# Caenorhabditis elegans unc-61, Septin

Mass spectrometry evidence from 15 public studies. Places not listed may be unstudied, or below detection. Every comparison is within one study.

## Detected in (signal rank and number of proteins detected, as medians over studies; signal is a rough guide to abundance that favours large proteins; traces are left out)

young adult	rank 1900 of 5200 (2 studies, 1400 to 2400)
whole animal	rank 2000 of 5000 (3 studies, 1800 to 3100)
embryo	rank 1300 of 1900 (1 study)
whole body	rank 2500 of 5100 (2 studies, 2200 to 2700)
whole organism	rank 2600 of 3800 (3 studies, 1100 to 2700)

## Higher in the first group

day 6 vs day 0, wild type — insoluble protein aggregates from Caenorhabditis elegans — 5.5-fold (n=3)
ufd-3 mutant vs wild type — whole Caenorhabditis elegans worms — 1.7-fold (n=3)
day 5 vs day 1 of adulthood, wild type — whole adult C. elegans worms — 1.8-fold (n=4)
day 15 vs day 1 of adulthood, wild type — whole adult C. elegans worms — 2.6-fold (n=4)
adult day 12 vs adult day 2, both control RNAi — whole adult Caenorhabditis elegans worms fed E. coli HT115 — 1.6-fold (n=5)
200 µg/mL silica nanoparticles vs water mock control — whole 4-day-old adult Caenorhabditis elegans EG1285 unc-47p::GFP GABAergic reporter worms — 1.5-fold (n=6)
cisplatin (300 ug/ml, 6 h) vs untreated, in sek-1 mutants — 1-day-old adult Caenorhabditis elegans sek-1 mutant worms — 1.3-fold (n=4)

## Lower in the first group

added Hsp17 vs no added chaperone — soluble fraction of lysate from non-synchronized hsp-17 deletion Caenorhabditis elegans heated at 37 °C — 1.6-fold (n=4)

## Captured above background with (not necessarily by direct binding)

mCherry::DRSH-1 pull-down vs wild-type control pull-down — anti-RFP pull-downs from gravid adult Caenorhabditis elegans — 2.5-fold (n=4)